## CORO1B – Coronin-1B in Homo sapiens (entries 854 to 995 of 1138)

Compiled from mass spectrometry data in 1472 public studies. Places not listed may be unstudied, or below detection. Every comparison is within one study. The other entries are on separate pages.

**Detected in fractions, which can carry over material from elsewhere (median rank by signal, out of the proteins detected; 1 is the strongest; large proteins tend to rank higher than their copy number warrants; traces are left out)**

* MCF-7 cells, extracellular vesicles — no. 350 of 2100 (3 studies, 250 to 440)
* foreskin fibroblasts, cytoplasm — no. 590 of 5900 (1 study)
* breast cancer cell lines, culture medium — no. 300 of 1500 (1 study)
* iPSC-derived astrocytes, culture medium — no. 440 of 3100 (1 study)
* virions (Human betaherpesvirus 5 with Homo sapiens) — no. 420 of 2800 (1 study)
* MDA-MB-468 cells, culture medium — no. 390 of 2400 (1 study)
* U2OS cells, nucleus — no. 330 of 1600 (1 study)
* A549 cells, nucleus — no. 320 of 1500 (1 study)
* MHCC97L cells, extracellular vesicles — no. 320 of 1500 (1 study)
* HUVEC, culture medium — no. 480 of 3100 (1 study)
* engineered vascular tissue, soluble extract — no. 770 of 8100 (1 study)
* HBEC34-KT cells, culture medium — no. 320 of 1400 (1 study)
* monocyte-derived macrophages, culture medium — no. 260 of 930 (1 study)
* IMR-90 cells, soluble fraction — no. 740 of 7100 (1 study)
* MDA-MB-231 cells, cytosol — no. 580 of 4200 (1 study)
* MDA-MB-231 cells, sheddome supernatant — no. 400 of 2100 (1 study)
* pancreatic stellate cells, culture medium — no. 410 of 2100 (1 study)
* K562 cells, NP-40-soluble fraction — no. 660 of 5400 (1 study)
* 16HBE14o- cells, microvesicles — no. 580 of 3800 (1 study)
* bronchial epithelial cells, mucus — no. 590 of 4000 (1 study)
* aorta, anion exchange late peak — no. 390 of 1700 (1 study)
* pancreatic cancer cell lines, cell surface — no. 580 of 3600 (1 study)
* nasal epithelial cells, mucus — no. 620 of 4000 (1 study)
* PANC-1 cells, culture medium — no. 530 of 2800 (1 study)
* 16HBE14o- cells, extracellular vesicles — no. 340 of 1200 (1 study)
* engineered vascular tissue, ECM-enriched extract (guanidine) — no. 910 of 7800 (1 study)
* HCT116 cells, membranes — no. 630 of 3800 (1 study)
* MDA-MB-231 cells, culture medium — no. 540 of 2700 (3 studies, 250 to 600)
* foreskin fibroblasts, nucleus — no. 690 of 4500 (1 study)
* MIA PaCa-2 cells, soluble fraction — no. 470 of 2000 (1 study)
* dental pulp stem cells, culture medium — no. 510 of 2300 (1 study)
* lung cancer cell lines, culture medium — no. 690 of 4100 (1 study)
* HEK293 cells, nucleoplasm — no. 680 of 4000 (1 study)
* SW480 cells, extracellular vesicles — no. 440 of 1600 (2 studies, 280 to 600)
* RKO cells, culture medium — no. 510 of 2200 (1 study)
* glioblastoma cells, mitochondria-associated membranes — no. 950 of 7500 (1 study)
* iPSC-derived astrocytes, extracellular vesicles — no. 670 of 3600 (1 study)
* hippocampus, RIPA buffer extract — no. 720 of 4200 (1 study)
* HIPEC cells, extracellular vesicles (Homo sapiens with Human betaherpesvirus 5) — no. 540 of 2300 (1 study)
* stem cells from human exfoliated deciduous teeth, culture medium — no. 530 of 2100 (1 study)
* 3D bone model, culture medium — no. 550 of 2300 (1 study)
* kidney organoids, extracellular matrix — no. 690 of 3500 (1 study)
* MCF7 cells, membrane and organelle fraction — no. 500 of 1800 (1 study)
* HT-29 cells, extracellular vesicles — no. 560 of 2300 (1 study)
* MCF10A cells, extracellular vesicles — no. 530 of 2100 (1 study)
* KM12L4a cells, culture medium — no. 620 of 2700 (1 study)
* brain microvascular endothelial cells, culture medium — no. 480 of 1700 (1 study)
* Caco-2 cells, extracellular vesicles — no. 490 of 1700 (1 study)
* HIPEC cells, extracellular vesicles — no. 560 of 2200 (1 study)
* HT-29 cells, culture medium — no. 550 of 2200 (1 study)
* kidney organoids, cellular fraction — no. 760 of 4100 (1 study)
* HEK293F cells, cytoplasm — no. 910 of 5700 (1 study)
* NBL-S cells, plasma membrane — no. 840 of 4800 (1 study)
* Jurkat cells, nucleus — no. 530 of 1900 (1 study)
* Huh7 cells, nucleus — no. 800 of 4200 (1 study)
* SiHa cells, cytoplasm — no. 580 of 2200 (1 study)
* retina, lysis buffer extract — no. 840 of 4400 (1 study)
* COLO 205 cells, extracellular vesicles — no. 590 of 2100 (1 study)
* MIA PaCa-2 cells, culture medium — no. 650 of 2600 (2 studies, 560 to 740)
* SW480 cells, culture medium — no. 930 of 5100 (1 study)
* fibroblasts, nucleus — no. 1100 of 6600 (1 study)
* trophectoderm stem cells, nanovesicles — no. 600 of 2100 (1 study)
* 16HBE14o- cells, microvesicles (Homo sapiens with Mycobacteroides abscessus) — no. 890 of 4500 (1 study)
* mesenchymal stromal cells, extracellular vesicles — no. 620 of 2200 (1 study)
* liver, low-speed pellet — no. 800 of 3600 (1 study)
* HCT116 cells, culture medium — no. 650 of 2400 (1 study)
* pancreatic cancer cell lines, culture medium — no. 860 of 4100 (1 study)
* glioblastoma cells, culture medium — no. 650 of 2400 (1 study)
* virions (Zaire ebolavirus with Homo sapiens) — no. 780 of 3300 (1 study)
* iPSC-derived astrocytes, extracellular vesicles (Homo sapiens with JC polyomavirus) — no. 820 of 3600 (1 study)
* iPSC-derived cortical neurons, insoluble fraction — no. 790 of 3200 (1 study)
* cancer-associated fibroblasts, culture medium — no. 890 of 4100 (1 study)
* H1299 cells, nuclear inclusions — no. 810 of 3300 (1 study)
* HCT116 cells, cytoplasm — no. 810 of 3200 (1 study)
* fibroblasts, nucleus (Homo sapiens with Murine respirovirus) — no. 1200 of 6600 (1 study)
* vascular smooth muscle cells, extracellular vesicles — no. 900 of 3900 (1 study)
* HCT116 cells, nucleus — no. 860 of 3500 (3 studies, 570 to 950)
* retina, RIPA buffer extract — no. 990 of 4600 (1 study)
* NB-EBC1 cells, plasma membrane — no. 1100 of 5000 (1 study)
* MOLM-14 cells, extracellular vesicles — no. 800 of 2800 (1 study)
* MDA-MB-231 cells, membranes — no. 990 of 4300 (1 study)
* colorectal cancer cell lines, culture medium — no. 970 of 4100 (1 study)
* Caco-2 cells, membranes — no. 780 of 2600 (1 study)
* NLF cells, plasma membrane — no. 1000 of 4300 (1 study)
* fibroblasts, organelles — no. 1300 of 6700 (1 study)
* fibroblasts, organelles (Homo sapiens with Murine respirovirus) — no. 1300 of 6700 (1 study)
* fibroblasts, cytosol — no. 1200 of 6100 (1 study)
* HNSCC cell lines, culture medium — no. 870 of 3000 (1 study)
* cerebral cortex, microvessels — no. 1200 of 6100 (1 study)
* pancreatic ductal adenocarcinoma cells, secretome — no. 910 of 3100 (1 study)
* colorectal cancer organoids, culture medium — no. 1000 of 3700 (1 study)
* fibroblasts, cytosol (Homo sapiens with Murine respirovirus) — no. 1300 of 5900 (1 study)
* HEK293F cells, nucleus — no. 1200 of 5100 (1 study)
* HEK293 cells, chromatin — no. 1100 of 4500 (1 study)
* ASC52telo cells, extracellular vesicles — no. 1000 of 3700 (1 study)
* spinal cord, synaptoneurosomes — no. 1300 of 5500 (1 study)
* A549 cells, early endosomes (Homo sapiens with Influenza A virus) — no. 1500 of 7400 (1 study)
* hippocampus, lysis buffer extract — no. 1200 of 4300 (1 study)
* LAPC-4 cells, extracellular vesicles — no. 1600 of 5600 (1 study)
* metastatic melanoma tissue, extracellular vesicles — no. 1600 of 6000 (1 study)
* angular gyrus, sarkosyl-insoluble fraction — no. 2100 of 7500 (1 study)
* A549 cells, late endosomes (Homo sapiens with Influenza A virus) — no. 2100 of 7200 (1 study)

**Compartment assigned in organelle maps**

* cytoplasm — MRC-5 cells, fibroblasts
* actin cytoskeleton — U2OS cells, HEK293 cells

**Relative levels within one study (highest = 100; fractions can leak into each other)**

* SK-BR-3 cells 100, LCC2 cells 91, MCF7 cells 84, HCC70 cells 63, down to HCC1954 cells 50
* HCC1419 cells 100, T47D cells 87, MCF7 cells 71, BT-20 cells 55, down to CAL-51 cells 42
* MDA-MB-453 cells 100, MDA-MB-468 cells 87, SUM185PE cells 85, MDA-MB-231 cells 63, down to HCC1599 cells 46
* foreskin fibroblasts 100, induced pluripotent stem cells 60, embryoid bodies 54
* HT-29 cells 100, induced pluripotent stem cells 52, RKO cells 40
* BV-173 cells cell surface 100, SUP-B15 cells cell surface 56, TOM-1 cells cell surface 55, SEM cells cell surface 46, down to EBV B lymphoblastoid cells cell surface 18
* MV4-11 cells 100, OCI-AML3 cells 98, MM1 cells 82, ML-2 cells 79, down to KG-1 cells 2
* MN-60 cells 100, TMD5 cells 86, KOPN-8 cells 79, 380 cells 73, down to REH cells 15
* MDA-MB-453 cells extracellular vesicles 100, ZR-75 cells extracellular vesicles 34, MCF7 cells extracellular vesicles 12, MDA-MB-231 cells extracellular vesicles 10
* TT cells 100, SU.86.86 cells 83, COR-L24 cells 67, KYSE-270 cells 35
* AsPC-1 cells 100, Hs 766T cells 61, PL45 cells 29, MIA PaCa-2 cells 22
* foreskin fibroblasts 100, 2102Ep cells 52, embryonic stem cells 46
* iPSC-derived endothelial cells 100, HUVEC 96, induced pluripotent stem cells 41
* CAL-33 cells 100, SK-N-AS cells 90, HEK293T cells 41, Jurkat cells 8
* SNU-387 cells 100, Hep3B cells 44, Huh7 cells 41, PLC/PRF/5 cells 29, down to HepG2 cells 7
* NCI-H1975 cells 100, MCF7 cells 85, SK-MEL-147 cells 47, LPS141 cells 46, down to Jurkat cells 3
* SW1990 cells 100, AsPC-1 cells 55, HPAC cells 48, PANC-1 cells 40, down to MIA PaCa-2 cells 30
* GAMG cells 100, MCF7 cells 53, A549 cells 32, RKO cells 25, down to Jurkat cells 5
* astrocytes membranes 100, GIN31 cells membranes 77, GIN28 cells membranes 71, GIN8 cells membranes 49
* KURAMOCHI cells 100, CaOV3 cells 97, JHOC-5 cells 55, NIH:OVCAR-3 cells 54, down to ES-2 cells 28
* gastric tumor tissue 100, gastric tumor stroma 86, gastric tumor tissue immune cells 41
* fractions of neural stem cells: nucleus 100, cytosol 40, whole 39
* MDA-MB-231 cells 100, BT-549 cells 58, MCF10A cells 39
* fractions of HEK293T cells: whole 100, microsomes 58, REEP5-positive ER membrane vesicles 33

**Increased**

* 22Rv1 prostate cancer cells vs benign RWPE-1 cells, both in MEM, in human 22Rv1 prostate cancer cells vs human RWPE-1 benign prostate epithelial cells: 1.6-fold (n=3)
* 2-cell embryo vs germinal vesicle oocyte, in human oocytes and preimplantation embryos from clinically discarded material: 17-fold (n=2)
* actinomycin D + nutlin-3a vs untreated, in human A549 lung carcinoma cells (lysate): 3.5-fold (n=3)
* RTCB knockout vs non-targeting control, both pre-treated with interferon alpha, in human A549 lung adenocarcinoma cells pre-treated with interferon alpha: 1.6-fold (n=4)
* bleomycin (60 ug/mL, 72 h) vs DMSO control, in human A549 lung adenocarcinoma cells: 1.6-fold (n=5)
* EBV infection (28 days) vs uninfected, in primary B cells isolated from human peripheral blood and cultured: 1.3-fold (n=3)
* 24 h after induction vs uninduced, both DMSO vehicle, in chromatin fraction of human BLaER1 cells: 1.8-fold (n=3)
* SARS-CoV-2 infection (24 h) vs mock, in human Calu-3 cells: 1.4-fold (n=3)
* hESC-macrophage engraftment vs no macrophages, day 3, in engineered cardiac microtissues from human embryonic stem cell-derived cardiomyocytes and fibroblasts: 2.7-fold (n=7)
* hESC-macrophage engraftment vs no macrophages, day 14, in engineered cardiac microtissues from human embryonic stem cell-derived cardiomyocytes and fibroblasts: 1.9-fold (n=9)
* embryoid body differentiation vs undifferentiated stem cells, in embryoid bodies differentiated from human HS980 embryonic stem cells vs human HS980 embryonic stem cells: 1.6-fold (n=3)
* neoplastic parenchyma vs histologically healthy acinar parenchyma, in microdissected parenchymal regions of pancreas from pancreatic ductal adenocarcinoma patients: 1.8-fold (n=9)
* 5 µM clomiphene citrate (24 h) vs untreated, in secretome of human fallopian tube secretory epithelial cells expanded in culture from tubal tissue: 1.8-fold (n=3)